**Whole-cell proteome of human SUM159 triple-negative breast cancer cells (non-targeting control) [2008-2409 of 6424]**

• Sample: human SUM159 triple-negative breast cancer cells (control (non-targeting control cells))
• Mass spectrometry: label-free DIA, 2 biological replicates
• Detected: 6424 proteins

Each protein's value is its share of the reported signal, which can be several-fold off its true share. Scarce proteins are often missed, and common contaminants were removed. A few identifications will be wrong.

RBM3 [P98179]: 52 ppm; MEPCE [Q7L2J0]: 52 ppm; AAMP [Q13685]: 52 ppm; IRX2 [Q9BZI1]: 52 ppm; ITGA3 [P26006]: 52 ppm; STX5 [Q13190]: 52 ppm; STAM [Q92783]: 52 ppm; CUL4B [Q13620]: 52 ppm; NIPBL [Q6KC79]: 52 ppm.
ARFGAP3 [Q9NP61]: 52 ppm; CSTF2T [Q9H0L4]: 51 ppm; CHAF1B [Q13112]: 51 ppm; NIT1 [Q86X76]: 51 ppm; PIGK [Q92643]: 51 ppm; MARK2 [Q7KZI7]: 51 ppm; APIP [Q96GX9]: 51 ppm; NFKB1 [P19838]: 51 ppm; ZNF638 [Q14966]: 51 ppm.
SUGP2 [Q8IX01]: 51 ppm; TSNAX [Q99598]: 51 ppm; ACOT9 [Q9Y305]: 51 ppm; VPS26B [Q4G0F5]: 51 ppm; RPRD1A [Q96P16]: 51 ppm; FLOT1 [O75955]: 51 ppm; UNC45A [Q9H3U1]: 51 ppm; SQSTM1 [Q13501]: 51 ppm; FAM91A1 [Q658Y4]: 51 ppm.
RCOR1 [Q9UKL0]: 51 ppm; ARFIP2 [P53365]: 51 ppm; ATG9A [Q7Z3C6]: 51 ppm; STAT3 [P40763]: 51 ppm; IRGQ [Q8WZA9]: 51 ppm; SLC25A6 [P12236]: 51 ppm; MRPS28 [Q9Y2Q9]: 51 ppm; ELOB [Q15370]: 51 ppm; CPSF3 [Q9UKF6]: 50 ppm.
PRMT5 [O14744]: 50 ppm; NELFA [Q9H3P2]: 50 ppm; PPIL4 [Q8WUA2]: 50 ppm; AGPAT5 [Q9NUQ2]: 50 ppm; RPAP3 [Q9H6T3]: 50 ppm; RAB3GAP2 [Q9H2M9]: 50 ppm; PURA [Q00577]: 50 ppm; LTV1 [Q96GA3]: 50 ppm; ANLN [Q9NQW6]: 50 ppm.
PRKAG1 [P54619]: 50 ppm; COPE [O14579]: 50 ppm; INTS4 [Q96HW7]: 50 ppm; C11orf68 [Q9H3H3]: 50 ppm; GAK [O14976]: 50 ppm; HEBP1 [Q9NRV9]: 50 ppm; EIF1AX [P47813]: 50 ppm; PLEKHA2 [Q9HB19]: 50 ppm; ITGB4 [P16144]: 50 ppm.
PPIL3 [Q9H2H8]: 50 ppm; HMOX1 [P09601]: 50 ppm; UFC1 [Q9Y3C8]: 50 ppm; ZC3H11A [O75152]: 50 ppm; CMSS1 [Q9BQ75]: 50 ppm; SCML2 [Q9UQR0]: 50 ppm; NAV1 [Q8NEY1]: 50 ppm; SMYD5 [Q6GMV2]: 50 ppm; PNKP [Q96T60]: 50 ppm.
CTDSPL2 [Q05D32]: 50 ppm; HCCS [P53701]: 49 ppm; PPP2R5D [Q14738]: 49 ppm; ITCH [Q96J02]: 49 ppm; CD2AP [Q9Y5K6]: 49 ppm; BUD13 [Q9BRD0]: 49 ppm; NFKB2 [Q00653]: 49 ppm; POLA1 [P09884]: 49 ppm; MYO6 [Q9UM54]: 49 ppm.
MRPL11 [Q9Y3B7]: 49 ppm; DCPS [Q96C86]: 49 ppm; BDH1 [Q02338]: 49 ppm; ENDOG [Q14249]: 49 ppm; INTS6 [Q9UL03]: 49 ppm; RBMS2 [Q15434]: 49 ppm; EDC3 [Q96F86]: 49 ppm; ISY1 [Q9ULR0]: 49 ppm; KIF1B [O60333]: 49 ppm.
SCAF1 [Q9H7N4]: 49 ppm; DCTN4 [Q9UJW0]: 49 ppm; STAG1 [Q8WVM7]: 49 ppm; VPS45 [Q9NRW7]: 49 ppm; MTMR6 [Q9Y217]: 49 ppm; DHX38 [Q92620]: 49 ppm; ARHGDIB [P52566]: 49 ppm; GSN [P06396]: 49 ppm; PRKAA1 [Q13131]: 48 ppm.
RBM33 [Q96EV2]: 48 ppm; HDAC3 [O15379]: 48 ppm; NCAPH2 [Q6IBW4]: 48 ppm; AGFG1 [P52594]: 48 ppm; IARS2 [Q9NSE4]: 48 ppm; THUMPD1 [Q9NXG2]: 48 ppm; TOM1L1 [O75674]: 48 ppm; USP48 [Q86UV5]: 48 ppm; ALAD [P13716]: 48 ppm.
PMVK [Q15126]: 48 ppm; CMAS [Q8NFW8]: 48 ppm; MAP7D3 [Q8IWC1]: 48 ppm; RAB3D [O95716]: 48 ppm; PDIA5 [Q14554]: 48 ppm; EED [O75530]: 48 ppm; ITGA2 [P17301]: 48 ppm; SAMM50 [Q9Y512]: 48 ppm; XPNPEP1 [Q9NQW7]: 48 ppm.
GAA [P10253]: 48 ppm; NAA10 [P41227]: 48 ppm; FAT1 [Q14517]: 48 ppm; MRI1 [Q9BV20]: 48 ppm; CCDC86 [Q9H6F5]: 48 ppm; LMO7 [Q8WWI1]: 48 ppm; SERPINE1 [P05121]: 48 ppm; RIDA [P52758]: 48 ppm; CCNB1 [P14635]: 48 ppm.
DPY30 [Q9C005]: 48 ppm; INF2 [Q27J81]: 47 ppm; DHPS [P49366]: 47 ppm; SSBP2 [P81877]: 47 ppm; LRWD1 [Q9UFC0]: 47 ppm; MRPL38 [Q96DV4]: 47 ppm; GUK1 [Q16774]: 47 ppm; KLC1 [Q07866]: 47 ppm; TFIP11 [Q9UBB9]: 47 ppm.
NUDT5 [Q9UKK9]: 47 ppm; LAMB1 [P07942]: 47 ppm; UHRF2 [Q96PU4]: 47 ppm; DERA [Q9Y315]: 47 ppm; WDFY1 [Q8IWB7]: 47 ppm; USP24 [Q9UPU5]: 47 ppm; TLE3 [Q04726]: 47 ppm; ARL6IP4 [Q66PJ3]: 47 ppm; CLIP1 [P30622]: 47 ppm.
OAT [P04181]: 47 ppm; ARF6 [P62330]: 47 ppm; CENPB [P07199]: 47 ppm; ADAM9 [Q13443]: 47 ppm; IFRD2 [Q12894]: 47 ppm; CHD1L [Q86WJ1]: 47 ppm; NDUFB10 [O96000]: 47 ppm; PAK4 [O96013]: 47 ppm; CTNNBL1 [Q8WYA6]: 47 ppm.
NOSIP [Q9Y314]: 47 ppm; TRIM4 [Q9C037]: 47 ppm; MMS22L [Q6ZRQ5]: 47 ppm; JUNB [P17275]: 47 ppm; CTR9 [Q6PD62]: 46 ppm; FGF2 [P09038]: 46 ppm; CLPTM1 [O96005]: 46 ppm; ZC3H18 [Q86VM9]: 46 ppm; RIOX1 [Q9H6W3]: 46 ppm.
STRN4 [Q9NRL3]: 46 ppm; UBE4B [O95155]: 46 ppm; SERBP1 [Q8NC51]: 46 ppm; COA7 [Q96BR5]: 46 ppm; PFDN5 [Q99471]: 46 ppm; WIZ [O95785]: 46 ppm; RBM34 [P42696]: 46 ppm; CBL [P22681]: 46 ppm; MSRB3 [Q8IXL7]: 46 ppm.
POLR3K [Q9Y2Y1]: 46 ppm; RBM4 [Q9BWF3]: 46 ppm; MICAL1 [Q8TDZ2]: 46 ppm; RAB9A [P51151]: 46 ppm; STAG2 [Q8N3U4]: 46 ppm; PHF3 [Q92576]: 46 ppm; MCAM [P43121]: 46 ppm; ACAP2 [Q15057]: 46 ppm; MED14 [O60244]: 46 ppm.
MRPS2 [Q9Y399]: 46 ppm; GALE [Q14376]: 46 ppm; PITHD1 [Q9GZP4]: 46 ppm; KIF23 [Q02241]: 46 ppm; TUBGCP2 [Q9BSJ2]: 46 ppm; IRF2BP1 [Q8IU81]: 46 ppm; TAB1 [Q15750]: 46 ppm; RRP7A [Q9Y3A4]: 46 ppm; SPTBN2 [O15020]: 46 ppm.
MTMR2 [Q13614]: 46 ppm; ELOC [Q15369]: 46 ppm; ASCC1 [Q8N9N2]: 46 ppm; INTS5 [Q6P9B9]: 46 ppm; CEP170 [Q5SW79]: 45 ppm; CHMP7 [Q8WUX9]: 45 ppm; CMTR1 [Q8N1G2]: 45 ppm; MAX [P61244]: 45 ppm; ARL8B [Q9NVJ2]: 45 ppm.
MRPL47 [Q9HD33]: 45 ppm; DDA1 [Q9BW61]: 45 ppm; ANAPC4 [Q9UJX5]: 45 ppm; GTF3C5 [Q9Y5Q8]: 45 ppm; DRG2 [P55039]: 45 ppm; PRKCD [Q05655]: 45 ppm; PNPT1 [Q8TCS8]: 45 ppm; PRIM1 [P49642]: 45 ppm; ILVBL [A1L0T0]: 45 ppm.
ZW10 [O43264]: 45 ppm; GIPC1 [O14908]: 45 ppm; CAB39 [Q9Y376]: 45 ppm; EML3 [Q32P44]: 45 ppm; GID8 [Q9NWU2]: 45 ppm; CDK5 [Q00535]: 45 ppm; NSMCE1 [Q8WV22]: 45 ppm; PIH1D1 [Q9NWS0]: 45 ppm; PCK2 [Q16822]: 45 ppm.
NFKBIB [Q15653]: 45 ppm; MRPS27 [Q92552]: 45 ppm; DCAF1 [Q9Y4B6]: 45 ppm; WDR26 [Q9H7D7]: 45 ppm; DPP9 [Q86TI2]: 45 ppm; TIMM9 [Q9Y5J7]: 44 ppm; NR2C2AP [Q86WQ0]: 44 ppm; DST [Q03001]: 44 ppm; ELOF1 [P60002]: 44 ppm.
NAB2 [Q15742]: 44 ppm; CDC23 [Q9UJX2]: 44 ppm; WIPF1 [O43516]: 44 ppm; STRN3 [Q13033]: 44 ppm; SNX9 [Q9Y5X1]: 44 ppm; EMC4 [Q5J8M3]: 44 ppm; TUBGCP4 [Q9UGJ1]: 44 ppm; YTHDC1 [Q96MU7]: 44 ppm; RBM28 [Q9NW13]: 44 ppm.
SNAP23 [O00161]: 44 ppm; NHERF2 [Q15599]: 44 ppm; LSM14B [Q9BX40]: 44 ppm; TENT4B [Q8NDF8]: 44 ppm; GLRX [P35754]: 44 ppm; TACC3 [Q9Y6A5]: 44 ppm; SENP3 [Q9H4L4]: 44 ppm; TFCP2 [Q12800]: 44 ppm; SFXN3 [Q9BWM7]: 44 ppm.
RAB13 [P51153]: 44 ppm; BBX [Q8WY36]: 44 ppm; CNOT7 [Q9UIV1]: 44 ppm; GOPC [Q9HD26]: 44 ppm; CC2D1A [Q6P1N0]: 44 ppm; MMTAG2 [Q9BU76]: 44 ppm; COG5 [Q9UP83]: 44 ppm; CRTAP [O75718]: 44 ppm; RIC8A [Q9NPQ8]: 44 ppm.
CDC27 [P30260]: 44 ppm; PATL1 [Q86TB9]: 44 ppm; NECAP1 [Q8NC96]: 43 ppm; GLMN [Q92990]: 43 ppm; IVD [P26440]: 43 ppm; SRBD1 [Q8N5C6]: 43 ppm; TMEM43 [Q9BTV4]: 43 ppm; ATRX [P46100]: 43 ppm; SLC30A1 [Q9Y6M5]: 43 ppm.
DLST [P36957]: 43 ppm; ZMYND8 [Q9ULU4]: 43 ppm; ZC3H14 [Q6PJT7]: 43 ppm; SAP30BP [Q9UHR5]: 43 ppm; PIK3C3 [Q8NEB9]: 43 ppm; FNBP4 [Q8N3X1]: 43 ppm; MRPL43 [Q8N983]: 43 ppm; EXOC7 [Q9UPT5]: 43 ppm; SEC22B [O75396]: 43 ppm.
SNX8 [Q9Y5X2]: 43 ppm; UBE4A [Q14139]: 43 ppm; MRPL53 [Q96EL3]: 43 ppm; ARHGAP35 [Q9NRY4]: 43 ppm; COPS6 [Q7L5N1]: 43 ppm; ACTR10 [Q9NZ32]: 43 ppm; UQCRB [P14927]: 43 ppm; MYO1E [Q12965]: 43 ppm; SEC63 [Q9UGP8]: 43 ppm.
PPFIA1 [Q13136]: 43 ppm; RIOK3 [O14730]: 43 ppm; BAIAP2 [Q9UQB8]: 43 ppm; YRDC [Q86U90]: 43 ppm; NELFB [Q8WX92]: 43 ppm; PIK3R1 [P27986]: 43 ppm; MRPL17 [Q9NRX2]: 43 ppm; DOHH [Q9BU89]: 43 ppm; NGLY1 [Q96IV0]: 43 ppm.
TJP2 [Q9UDY2]: 43 ppm; CTU1 [Q7Z7A3]: 43 ppm; RBM17 [Q96I25]: 42 ppm; NCKAP1 [Q9Y2A7]: 42 ppm; PPP4C [P60510]: 42 ppm; DAZAP1 [Q96EP5]: 42 ppm; NUMBL [Q9Y6R0]: 42 ppm; PTPN9 [P43378]: 42 ppm; FCHO2 [Q0JRZ9]: 42 ppm.
TIMM10B [Q9Y5J6]: 42 ppm; DDX31 [Q9H8H2]: 42 ppm; SIRT6 [Q8N6T7]: 42 ppm; JUP [P14923]: 42 ppm; TGM2 [P21980]: 42 ppm; CPD [O75976]: 42 ppm; QTRT1 [Q9BXR0]: 42 ppm; TELO2 [Q9Y4R8]: 42 ppm; DGKA [P23743]: 42 ppm.
DESI1 [Q6ICB0]: 42 ppm; DLG1 [Q12959]: 42 ppm; ZC3H13 [Q5T200]: 42 ppm; PSMB1 [P20618]: 42 ppm; HIBADH [P31937]: 42 ppm; RTN1 [Q16799]: 42 ppm; TAF5 [Q15542]: 42 ppm; RBM12B [Q8IXT5]: 42 ppm; MRPL50 [Q8N5N7]: 42 ppm.
CENATAC [Q86UT8]: 42 ppm; MPI [P34949]: 42 ppm; RDX [P35241]: 42 ppm; ERCC6L [Q2NKX8]: 42 ppm; ZFP36L1 [Q07352]: 42 ppm; RBBP6 [Q7Z6E9]: 42 ppm; MRPL10 [Q7Z7H8]: 42 ppm; MED17 [Q9NVC6]: 42 ppm; TBCD [Q9BTW9]: 42 ppm.
ERI3 [O43414]: 42 ppm; JPT1 [Q9UK76]: 42 ppm; NME2 [P22392]: 41 ppm; NIFK [Q9BYG3]: 41 ppm; SDAD1 [Q9NVU7]: 41 ppm; TM9SF1 [O15321]: 41 ppm; TDP2 [O95551]: 41 ppm; SHCBP1 [Q8NEM2]: 41 ppm; CAPZA1 [P52907]: 41 ppm.
PGM3 [O95394]: 41 ppm; RPS6KA1 [Q15418]: 41 ppm; EMC1 [Q8N766]: 41 ppm; POMP [Q9Y244]: 41 ppm; CLTA [P09496]: 41 ppm; SLC7A1 [P30825]: 41 ppm; ELP3 [Q9H9T3]: 41 ppm; ALYREF [Q86V81]: 41 ppm; IRF2BP2 [Q7Z5L9]: 41 ppm.
SYNGR2 [O43760]: 41 ppm; CHTF18 [Q8WVB6]: 41 ppm; SPRYD7 [Q5W111]: 41 ppm; RAB5A [P20339]: 41 ppm; RBM19 [Q9Y4C8]: 41 ppm; UBE2Q1 [Q7Z7E8]: 41 ppm; RUNX2 [Q13950]: 41 ppm; GSK3B [P49841]: 41 ppm; KATNAL1 [Q9BW62]: 41 ppm.
ADISSP [Q9GZN8]: 41 ppm; MTRR [Q9UBK8]: 41 ppm; ACADSB [P45954]: 41 ppm; RDH13 [Q8NBN7]: 41 ppm; SPTLC2 [O15270]: 41 ppm; TACC1 [O75410]: 41 ppm; CDYL [Q9Y232]: 41 ppm; RPUSD2 [Q8IZ73]: 41 ppm; ANAPC5 [Q9UJX4]: 41 ppm.
PCYOX1 [Q9UHG3]: 41 ppm; ANAPC10 [Q9UM13]: 41 ppm; PDLIM5 [Q96HC4]: 40 ppm; WIPF2 [Q8TF74]: 40 ppm; DRAP1 [Q14919]: 40 ppm; LIG1 [P18858]: 40 ppm; IMPA2 [O14732]: 40 ppm; CHD8 [Q9HCK8]: 40 ppm; UBR5 [O95071]: 40 ppm.
CUSTOS [Q96C57]: 40 ppm; MRPL37 [Q9BZE1]: 40 ppm; RPL19 [P84098]: 40 ppm; CHAMP1 [Q96JM3]: 40 ppm; PPP4R3A [Q6IN85]: 40 ppm; BRD8 [Q9H0E9]: 40 ppm; DAP3 [P51398]: 40 ppm; BID [P55957]: 40 ppm; NCBP3 [Q53F19]: 40 ppm.
IKBKB [O14920]: 40 ppm; NAA30 [Q147X3]: 40 ppm; MRPL22 [Q9NWU5]: 40 ppm; DNAJB11 [Q9UBS4]: 40 ppm; TBL2 [Q9Y4P3]: 40 ppm; FMR1 [Q06787]: 40 ppm; NBN [O60934]: 40 ppm; RRAGA [Q7L523]: 40 ppm; MESD [Q14696]: 40 ppm.
HELLS [Q9NRZ9]: 40 ppm; DHX8 [Q14562]: 40 ppm; MRPS7 [Q9Y2R9]: 40 ppm; COX5B [P10606]: 40 ppm; ERCC2 [P18074]: 40 ppm; SFSWAP [Q12872]: 40 ppm; ATAD1 [Q8NBU5]: 40 ppm; ZFP91 [Q96JP5]: 40 ppm; PHF23 [Q9BUL5]: 40 ppm.
PDS5A [Q29RF7]: 40 ppm; AATF [Q9NY61]: 40 ppm; SNX18 [Q96RF0]: 40 ppm; RAD18 [Q9NS91]: 39 ppm; PKLR [P30613]: 39 ppm; IFI35 [P80217]: 39 ppm; WNK1 [Q9H4A3]: 39 ppm; MED20 [Q9H944]: 39 ppm; SNAPIN [O95295]: 39 ppm.
RABEPK [Q7Z6M1]: 39 ppm; MPHOSPH8 [Q99549]: 39 ppm; LDB1 [Q86U70]: 39 ppm; GOLGB1 [Q14789]: 39 ppm; INTS9 [Q9NV88]: 39 ppm; TMED3 [Q9Y3Q3]: 39 ppm.